# fes1 Hsp70 nucleotide exchange factor fes1, Schizosaccharomyces pombe

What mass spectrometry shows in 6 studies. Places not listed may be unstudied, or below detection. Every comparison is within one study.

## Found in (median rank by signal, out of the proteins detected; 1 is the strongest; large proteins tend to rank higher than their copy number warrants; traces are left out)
- cultured cells	no. 520 of 1800 (4 studies, 420 to 740)

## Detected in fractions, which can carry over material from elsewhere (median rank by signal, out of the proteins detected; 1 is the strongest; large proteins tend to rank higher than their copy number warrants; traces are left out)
- cultured cells, culture medium	no. 630 of 2800 (1 study)

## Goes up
- phosphate starvation for 12 h vs phosphate-replete medium, in culture medium of Schizosaccharomyces pombe cells grown in defined synthetic medium for 12 h: 3.7x (n=3)

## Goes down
- thiamine (4 h, slp1 repression) vs 0 h, in fission yeast p41-nmt1:slp1 cells grown in EMM: 1.5x (n=4)
- thiamine (6 h, slp1 repression) vs 0 h, in fission yeast p41-nmt1:slp1 cells grown in EMM: 1.7x (n=4)
- phosphate-free medium for 12 h vs before starvation, in Schizosaccharomyces pombe whole-cell lysates: 1.3x
- phosphate-free medium for 24 h vs before starvation, in Schizosaccharomyces pombe whole-cell lysates: 1.5x